RBP4, Retinol-binding protein 4 in Oryctolagus cuniculus [P06912]

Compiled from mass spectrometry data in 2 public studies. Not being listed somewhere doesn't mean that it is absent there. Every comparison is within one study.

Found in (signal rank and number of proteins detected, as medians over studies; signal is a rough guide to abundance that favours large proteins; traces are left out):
- heart left ventricle | rank 1300 of 4300 (1 study)

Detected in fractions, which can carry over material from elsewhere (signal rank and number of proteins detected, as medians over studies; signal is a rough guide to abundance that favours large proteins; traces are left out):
- blood serum, depleted of abundant proteins | rank 74 of 310 (1 study)

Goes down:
- serum of New Zealand rabbits depleted of albumin and IgG | 6 weeks after Schistosoma japonicum infection vs before infection | 2.3x (n=3, technical repeats)